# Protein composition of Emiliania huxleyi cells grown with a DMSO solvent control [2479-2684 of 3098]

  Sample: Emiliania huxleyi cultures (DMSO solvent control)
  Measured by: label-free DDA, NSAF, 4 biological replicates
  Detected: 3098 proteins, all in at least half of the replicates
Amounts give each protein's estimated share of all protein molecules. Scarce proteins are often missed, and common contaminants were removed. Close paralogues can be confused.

| rank | gene | protein name | abundance (ppm) | found in |
| --- | --- | --- | --- | --- |
| 2479 | EMIHUDRAFT_103709 | Uncharacterized protein | 50 | 4/4 |
| 2480 | EMIHUDRAFT_198823 | NADP-dependent oxidoreductase domain-containing protein | 50 | 3/4 |
| 2481 | EMIHUDRAFT_444330 | Strictosidine synthase conserved region domain-containing protein | 50 | 4/4 |
| 2482 | EMIHUDRAFT_317611 | Uncharacterized protein | 49 | 3/4 |
| 2483 | EMIHUDRAFT_212232 | Endoribonuclease L-PSP | 49 | 2/4 |
| 2484 | EMIHUDRAFT_228517 | Uncharacterized protein | 49 | 3/4 |
| 2485 | EMIHUDRAFT_437306 | Uncharacterized protein | 49 | 3/4 |
| 2486 | EMIHUDRAFT_465024 | Uncharacterized protein | 49 | 3/4 |
| 2487 | EMIHUDRAFT_435648 | PNPLA domain-containing protein | 49 | 3/4 |
| 2488 | EMIHUDRAFT_439982 | Putative short chain dehydrogenase | 49 | 4/4 |
| 2489 | EMIHUDRAFT_465353 | ATP-grasp domain-containing protein | 49 | 4/4 |
| 2490 | EMIHUDRAFT_462164 | Proteasome endopeptidase complex | 49 | 2/4 |
| 2491 | EMIHUDRAFT_447692 | RING-type E3 ubiquitin transferase | 49 | 4/4 |
| 2492 | EMIHUDRAFT_441319 | Uncharacterized protein | 49 | 4/4 |
| 2493 | EMIHUDRAFT_311906 | Carboxypeptidase | 49 | 3/4 |
| 2494 | EMIHUDRAFT_103789 | Uncharacterized protein | 49 | 4/4 |
| 2495 | EMIHUDRAFT_433885 | Uncharacterized protein | 49 | 4/4 |
| 2496 | EMIHUDRAFT_452201 | Putative ABC transporter | 49 | 4/4 |
| 2497 | EMIHUDRAFT_314315 | Proteasomal ATPase OB C-terminal domain-containing protein | 49 | 4/4 |
| 2498 | EMIHUDRAFT_438942 | Uncharacterized protein | 49 | 4/4 |
| 2499 | EMIHUDRAFT_438405 | Uncharacterized protein | 49 | 3/4 |
| 2500 | EMIHUDRAFT_433295 | PX domain-containing protein | 49 | 3/4 |
| 2501 | EMIHUDRAFT_444711 | Uncharacterized protein | 49 | 4/4 |
| 2502 | EMIHUDRAFT_119495 | DnaJ, heat shock 40 kDa protein | 48 | 3/4 |
| 2503 | EMIHUDRAFT_106249 | MI domain-containing protein | 48 | 3/4 |
| 2504 | EMIHUDRAFT_463708 | PDZ domain-containing protein | 48 | 3/4 |
| 2505 | EMIHUDRAFT_356164 | Non-specific serine/threonine protein kinase | 48 | 4/4 |
| 2506 | EMIHUDRAFT_449141 | Uncharacterized protein | 48 | 4/4 |
| 2507 | EMIHUDRAFT_202504 | Ribosomal protein S6 | 48 | 2/4 |
| 2508 | EMIHUDRAFT_361255 | Uncharacterized protein | 48 | 2/4 |
| 2509 | EMIHUDRAFT_451539 | Kringle domain-containing protein | 48 | 3/4 |
| 2510 | EMIHUDRAFT_116011 | Uncharacterized protein | 48 | 4/4 |
| 2511 | EMIHUDRAFT_449725 | Dynamin-type G domain-containing protein | 48 | 4/4 |
| 2512 | EMIHUDRAFT_447960 | Uncharacterized protein | 48 | 4/4 |
| 2513 | EMIHUDRAFT_469314 | Uncharacterized protein | 48 | 4/4 |
| 2514 | EMIHUDRAFT_435601 | Uncharacterized protein | 48 | 3/4 |
| 2515 | EMIHUDRAFT_432077 | Uncharacterized protein | 48 | 2/4 |
| 2516 | AP4E | Adaptor protein complex 4, subunit epsilon | 48 | 3/4 |
| 2517 | EMIHUDRAFT_458938 | Protein unc-45 homolog B | 48 | 4/4 |
| 2518 | EMIHUDRAFT_465850 | E2F/DP family winged-helix DNA-binding domain-containing protein | 48 | 3/4 |
| 2519 | EMIHUDRAFT_197387 | EF-hand domain-containing protein | 48 | 3/4 |
| 2520 | EMIHUDRAFT_200254 | Uncharacterized protein | 48 | 2/4 |
| 2521 | EMIHUDRAFT_356644 | Ferredoxin thioredoxin reductase alpha chain domain-containing protein | 48 | 2/4 |
| 2522 | EMIHUDRAFT_441941 | CS domain-containing protein | 47 | 3/4 |
| 2523 | EMIHUDRAFT_631938 | Rab-GAP TBC domain-containing protein | 47 | 3/4 |
| 2524 | EMIHUDRAFT_448294 | YTH domain-containing protein | 47 | 4/4 |
| 2525 | EMIHUDRAFT_213307 | Tubby C-terminal domain-containing protein | 47 | 3/4 |
| 2526 | A0A0D3JWV6 | (S)-ureidoglycine aminohydrolase cupin domain-containing protein | 47 | 2/4 |
| 2527 | EMIHUDRAFT_206169 | Uncharacterized protein | 47 | 2/4 |
| 2528 | EMIHUDRAFT_234696 | E3 UFM1-protein ligase 1-like N-terminal domain-containing protein | 47 | 3/4 |
| 2529 | EMIHUDRAFT_631914 | Arf-GAP domain-containing protein | 47 | 4/4 |
| 2530 | EMIHUDRAFT_467072 | Uncharacterized protein | 47 | 3/4 |
| 2531 | EMIHUDRAFT_205252 | Rieske domain-containing protein | 47 | 3/4 |
| 2532 | EMIHUDRAFT_368199 | Uncharacterized protein | 47 | 2/4 |
| 2533 | EMIHUDRAFT_453644 | Uncharacterized protein | 47 | 4/4 |
| 2534 | EMIHUDRAFT_240920 | Uncharacterized protein | 47 | 4/4 |
| 2535 | EMIHUDRAFT_201455 | Protein kinase domain-containing protein | 47 | 3/4 |
| 2536 | EMIHUDRAFT_448086 | Uncharacterized protein | 47 | 3/4 |
| 2537 | EMIHUDRAFT_430284 | aspartyl aminopeptidase | 46 | 3/4 |
| 2538 | EMIHUDRAFT_448870 | Phospholipase A-2-activating protein | 46 | 4/4 |
| 2539 | EMIHUDRAFT_460413 | SSD domain-containing protein | 46 | 4/4 |
| 2540 | EMIHUDRAFT_69772 | Protein kinase domain-containing protein | 46 | 4/4 |
| 2541 | EMIHUDRAFT_458913 | Hsp104 | 46 | 4/4 |
| 2542 | EMIHUDRAFT_458750 | Peptidylprolyl isomerase | 46 | 3/4 |
| 2543 | EMIHUDRAFT_352966 | ATPase AAA-type core domain-containing protein | 46 | 2/4 |
| 2544 | EMIHUDRAFT_312240 | SSD domain-containing protein | 46 | 4/4 |
| 2545 | EMIHUDRAFT_247465 | AB hydrolase-1 domain-containing protein | 46 | 3/4 |
| 2546 | EMIHUDRAFT_426418 | Palmitoyl-protein thioesterase 1 | 46 | 4/4 |
| 2547 | EMIHUDRAFT_469647 | Amine oxidase domain-containing protein | 45 | 4/4 |
| 2548 | AMT8 | Ammonium transporter | 45 | 3/4 |
| 2549 | EMIHUDRAFT_464347 | Uncharacterized protein | 45 | 4/4 |
| 2550 | EMIHUDRAFT_464582 | RNA helicase | 45 | 4/4 |
| 2551 | EMIHUDRAFT_462449 | Selenoprotein O | 45 | 3/4 |
| 2552 | EMIHUDRAFT_237066 | Uncharacterized protein | 45 | 3/4 |
| 2553 | EMIHUDRAFT_455715 | alpha-1,2-Mannosidase | 45 | 4/4 |
| 2554 | EMIHUDRAFT_448733 | Rubisco LSMT substrate-binding domain-containing protein | 45 | 3/4 |
| 2555 | EMIHUDRAFT_208068 | THO complex subunitTHOC2 C-terminal domain-containing protein | 45 | 4/4 |
| 2556 | EMIHUDRAFT_434204 | Uncharacterized protein | 45 | 4/4 |
| 2557 | EMIHUDRAFT_212564 | SnoaL-like domain-containing protein | 45 | 3/4 |
| 2558 | EMIHUDRAFT_116875 | Uncharacterized protein | 45 | 3/4 |
| 2559 | EMIHUDRAFT_437566 | Cyclopropane-fatty-acyl-phospholipid synthase | 45 | 3/4 |
| 2560 | EMIHUDRAFT_229063 | Uncharacterized protein | 45 | 4/4 |
| 2561 | EMIHUDRAFT_466267 | SMP-30/Gluconolactonase/LRE-like region domain-containing protein | 45 | 3/4 |
| 2562 | EMIHUDRAFT_469192 | Importin N-terminal domain-containing protein | 45 | 4/4 |
| 2563 | EMIHUDRAFT_230385 | UDP-galactose transporter | 45 | 3/4 |
| 2564 | EMIHUDRAFT_458072 | Prolyl endopeptidase-like | 44 | 4/4 |
| 2565 | EMIHUDRAFT_459670 | Uncharacterized protein | 44 | 2/4 |
| 2566 | EMIHUDRAFT_123915 | Uncharacterized protein | 44 | 2/4 |
| 2567 | EMIHUDRAFT_102068 | Thioredoxin domain-containing protein | 44 | 2/4 |
| 2568 | EMIHUDRAFT_436335 | Uncharacterized protein | 44 | 2/4 |
| 2569 | SPT | Serine palmitoyltransferase | 44 | 4/4 |
| 2570 | EMIHUDRAFT_44801 | Inorganic pyrophosphatase | 44 | 2/4 |
| 2571 | EMIHUDRAFT_444285 | Alternative oxidase | 44 | 3/4 |
| 2572 | EMIHUDRAFT_112855 | Tyrosine specific protein phosphatases domain-containing protein | 44 | 2/4 |
| 2573 | EMIHUDRAFT_112845 | Nucleotide-diphospho-sugar transferase domain-containing protein | 43 | 3/4 |
| 2574 | EMIHUDRAFT_436058 | Helicase ATP-binding domain-containing protein | 43 | 3/4 |
| 2575 | EMIHUDRAFT_467690 | C3H1-type domain-containing protein | 43 | 3/4 |
| 2576 | EMIHUDRAFT_437509 | NADP-dependent oxidoreductase domain-containing protein | 43 | 2/4 |
| 2577 | EMIHUDRAFT_450954 | AB hydrolase-1 domain-containing protein | 43 | 4/4 |
| 2578 | EMIHUDRAFT_230846 | Uncharacterized protein | 43 | 3/4 |
| 2579 | EMIHUDRAFT_231558 | Uncharacterized protein | 43 | 2/4 |
| 2580 | EMIHUDRAFT_363286 | Hydroxylysine kinase | 43 | 3/4 |
| 2581 | PKS8 | Polyketide synthase | 43 | 4/4 |
| 2582 | EMIHUDRAFT_439379 | Uncharacterized protein | 42 | 4/4 |
| 2583 | EMIHUDRAFT_250523 | Amino acid transporter transmembrane domain-containing protein | 42 | 3/4 |
| 2584 | EMIHUDRAFT_469141 | Endonuclease/exonuclease/phosphatase domain-containing protein | 42 | 4/4 |
| 2585 | EMIHUDRAFT_456311 | Thioredoxin domain-containing protein | 42 | 4/4 |
| 2586 | EMIHUDRAFT_74571 | non-specific serine/threonine protein kinase | 42 | 3/4 |
| 2587 | EMIHUDRAFT_442957 | Heme peroxidase | 42 | 4/4 |
| 2588 | MAPK6 | Mitogen-activated protein kinase | 42 | 4/4 |
| 2589 | EMIHUDRAFT_435318 | Uncharacterized protein | 42 | 4/4 |
| 2590 | EMIHUDRAFT_469488 | RCC1-like domain-containing protein | 42 | 3/4 |
| 2591 | EMIHUDRAFT_235133 | 50S ribosomal protein L5 | 42 | 2/4 |
| 2592 | EMIHUDRAFT_442764 | SBPase | 42 | 4/4 |
| 2593 | EMIHUDRAFT_435778 | Long-chain specific acyl-CoA dehydrogenase | 42 | 3/4 |
| 2594 | EMIHUDRAFT_439477 | Uncharacterized protein | 42 | 4/4 |
| 2595 | BIG1 | BIG1, ArfGEF of the BIG/SEC7 subfamily | 42 | 4/4 |
| 2596 | EMIHUDRAFT_432744 | Thioredoxin | 42 | 2/4 |
| 2597 | EMIHUDRAFT_465182 | Uncharacterized protein | 42 | 3/4 |
| 2598 | PKS7 | Polyketide synthase | 42 | 4/4 |
| 2599 | EMIHUDRAFT_456074 | Dynamin-type G domain-containing protein | 42 | 4/4 |
| 2600 | EMIHUDRAFT_420913 | Serine/threonine protein phosphatase 2A regulatory subunit | 41 | 4/4 |
| 2601 | EMIHUDRAFT_444486 | Mitochondrial proton/calcium exchanger protein | 41 | 4/4 |
| 2602 | EMIHUDRAFT_370211 | E2 ubiquitin-conjugating enzyme | 41 | 2/4 |
| 2603 | EMIHUDRAFT_445627 | Mannose-1-phosphate guanylyltransferase | 41 | 4/4 |
| 2604 | EMIHUDRAFT_413951 | SPRY domain-containing protein | 41 | 2/4 |
| 2605 | EMIHUDRAFT_224393 | Uncharacterized protein | 41 | 3/4 |
| 2606 | EMIHUDRAFT_452591 | tRNA-uridine aminocarboxypropyltransferase | 41 | 3/4 |
| 2607 | EMIHUDRAFT_208364 | Sulfotransferase domain-containing protein | 41 | 4/4 |
| 2608 | EMIHUDRAFT_203626 | Uncharacterized protein | 41 | 3/4 |
| 2609 | VPS52_1 | Vacuolar protein sorting 52 | 40 | 3/4 |
| 2610 | EMIHUDRAFT_104465 | Putative mitochondrial chaperone BCS1 | 40 | 3/4 |
| 2611 | EMIHUDRAFT_455439 | WW domain-containing protein | 40 | 3/4 |
| 2612 | EMIHUDRAFT_199513 | Uncharacterized protein | 40 | 4/4 |
| 2613 | EMIHUDRAFT_219362 | Saccharopine dehydrogenase NADP binding domain-containing protein | 40 | 3/4 |
| 2614 | EMIHUDRAFT_119795 | J domain-containing protein | 40 | 3/4 |
| 2615 | EMIHUDRAFT_455191 | Elongation factor G, mitochondrial | 40 | 4/4 |
| 2616 | EMIHUDRAFT_467381 | 6-phosphofructo-2-kinase domain-containing protein | 40 | 4/4 |
| 2617 | EMIHUDRAFT_117754 | Uncharacterized protein | 40 | 4/4 |
| 2618 | EMIHUDRAFT_458259 | Uncharacterized protein | 40 | 4/4 |
| 2619 | EMIHUDRAFT_119762 | UBA domain-containing protein | 40 | 4/4 |
| 2620 | EMIHUDRAFT_61069 | Acyl-CoA synthetase | 39 | 3/4 |
| 2621 | EMIHUDRAFT_71892 | GPI inositol-deacylase | 39 | 2/4 |
| 2622 | EMIHUDRAFT_439976 | Tyrosine-protein kinase ephrin type A/B receptor-like domain-containing protein | 39 | 4/4 |
| 2623 | CAX3 | H+/Ca2+ exchanger | 39 | 3/4 |
| 2624 | PI4K1 | Phosphatidylinositol-4-kinase | 39 | 4/4 |
| 2625 | ARPC1 | Actin-related protein 2/3 complex, subunit 1 | 39 | 2/4 |
| 2626 | EMIHUDRAFT_359108 | Uracil phosphoribosyltransferase | 39 | 2/4 |
| 2627 | EMIHUDRAFT_457202 | Adenylosuccinate synthetase | 39 | 4/4 |
| 2628 | EMIHUDRAFT_470629 | Myosin motor domain-containing protein | 39 | 4/4 |
| 2629 | EMIHUDRAFT_213822 | Uncharacterized protein | 39 | 3/4 |
| 2630 | EMIHUDRAFT_314166 | ACT domain-containing protein | 39 | 2/4 |
| 2631 | EMIHUDRAFT_111596 | Protein kinase domain-containing protein | 39 | 4/4 |
| 2632 | EMIHUDRAFT_249897 | Mitochondrial fission process protein 1 | 39 | 2/4 |
| 2633 | EMIHUDRAFT_359324 | Uncharacterized protein | 39 | 2/4 |
| 2634 | EMIHUDRAFT_434976 | Cytochrome P450 | 39 | 3/4 |
| 2635 | EMIHUDRAFT_455111 | 3-hydroxyisobutyryl-CoA hydrolase, mitochondrial | 39 | 3/4 |
| 2636 | EMIHUDRAFT_470734 | CCR4-NOT transcription complex subunit 1 | 39 | 4/4 |
| 2637 | EMIHUDRAFT_422653 | Uncharacterized protein | 38 | 2/4 |
| 2638 | EMIHUDRAFT_460895 | Uncharacterized protein | 38 | 2/4 |
| 2639 | EMIHUDRAFT_46235 | Transmembrane 9 superfamily member | 38 | 2/4 |
| 2640 | EMIHUDRAFT_466923 | Uncharacterized protein | 38 | 4/4 |
| 2641 | EMIHUDRAFT_103784 | Trypsin | 38 | 4/4 |
| 2642 | EMIHUDRAFT_110098 | SMP-30/Gluconolactonase/LRE-like region domain-containing protein | 38 | 3/4 |
| 2643 | rpoC1 | DNA-directed RNA polymerase subunit beta' | 38 | 3/4 |
| 2644 | EMIHUDRAFT_442407 | Reactive oxygen species modulator 1 | 38 | 2/4 |
| 2645 | EMIHUDRAFT_439478 | RRM domain-containing protein | 38 | 2/4 |
| 2646 | EMIHUDRAFT_104830 | Trichome birefringence-like N-terminal domain-containing protein | 38 | 4/4 |
| 2647 | EMIHUDRAFT_466116 | ATP-dependent metalloprotease FtsH | 38 | 4/4 |
| 2648 | EMIHUDRAFT_461703 | Choice-of-anchor I domain-containing protein | 38 | 4/4 |
| 2649 | EMIHUDRAFT_240215 | Methylenetetrahydrofolate reductase | 37 | 3/4 |
| 2650 | EMIHUDRAFT_458102 | Protein phosphatase | 37 | 4/4 |
| 2651 | EMIHUDRAFT_103339 | proline--tRNA ligase | 37 | 3/4 |
| 2652 | EMIHUDRAFT_108359 | 50S ribosomal protein L22 | 37 | 2/4 |
| 2653 | EMIHUDRAFT_240699 | 3,4-dihydroxy-2-butanone-4-phosphate synthase | 37 | 2/4 |
| 2654 | EMIHUDRAFT_115007 | Uncharacterized protein | 37 | 4/4 |
| 2655 | EMIHUDRAFT_466244 | Uncharacterized protein | 37 | 3/4 |
| 2656 | EMIHUDRAFT_63841 | NADPH:adrenodoxin oxidoreductase, mitochondrial | 37 | 4/4 |
| 2657 | EMIHUDRAFT_429869 | Thioredoxin domain-containing protein | 37 | 3/4 |
| 2658 | EMIHUDRAFT_462143 | Cation-transporting ATPase | 37 | 4/4 |
| 2659 | EMIHUDRAFT_194900 | Globin domain-containing protein | 37 | 2/4 |
| 2660 | EMIHUDRAFT_110861 | SAP domain-containing protein | 37 | 4/4 |
| 2661 | EMIHUDRAFT_95245 | Nucleolar complex protein 2 | 37 | 4/4 |
| 2662 | SEC24A | Secretory protein 24A | 37 | 4/4 |
| 2663 | EMIHUDRAFT_226880 | THO complex subunit 5 | 37 | 3/4 |
| 2664 | EMIHUDRAFT_55010 | Uncharacterized protein | 37 | 2/4 |
| 2665 | EMIHUDRAFT_207722 | FAD-binding PCMH-type domain-containing protein | 36 | 4/4 |
| 2666 | EMIHUDRAFT_463067 | TLC domain-containing protein | 36 | 3/4 |
| 2667 | EMIHUDRAFT_110395 | Methyl-accepting transducer domain-containing protein | 36 | 4/4 |
| 2668 | EMIHUDRAFT_103747 | Uncharacterized protein | 36 | 4/4 |
| 2669 | EMIHUDRAFT_234642 | Methyltransferase type 11 domain-containing protein | 36 | 2/4 |
| 2670 | EMIHUDRAFT_98694 | DUF1995 domain-containing protein | 36 | 3/4 |
| 2671 | EMIHUDRAFT_208297 | FAD-binding domain-containing protein | 36 | 3/4 |
| 2672 | EMIHUDRAFT_436469 | Mitochondrial carrier protein | 36 | 3/4 |
| 2673 | EMIHUDRAFT_198810 | Citrate transporter-like domain-containing protein | 36 | 4/4 |
| 2674 | EMIHUDRAFT_466668 | Methylcrotonoyl-CoA carboxylase | 36 | 4/4 |
| 2675 | EMIHUDRAFT_218410 | Agenet domain-containing protein | 36 | 4/4 |
| 2676 | EMIHUDRAFT_118766 | PUB domain-containing protein | 36 | 3/4 |
| 2677 | EMIHUDRAFT_252003 | NAD-dependent epimerase/dehydratase domain-containing protein | 36 | 2/4 |
| 2678 | EMIHUDRAFT_352537 | Cyclic nucleotide-binding domain-containing protein | 36 | 3/4 |
| 2679 | EMIHUDRAFT_462082 | RRM domain-containing protein | 36 | 3/4 |
| 2680 | EMIHUDRAFT_440960 | PH domain-containing protein | 36 | 3/4 |
| 2681 | EMIHUDRAFT_441547 | Putative acyl-CoA dehydrogenase | 36 | 3/4 |
| 2682 | EMIHUDRAFT_458662 | Coiled-coil domain-containing protein | 36 | 2/4 |
| 2683 | EMIHUDRAFT_428126 | RNA helicase | 35 | 4/4 |
| 2684 | EMIHUDRAFT_117789 | Uncharacterized protein | 35 | 2/4 |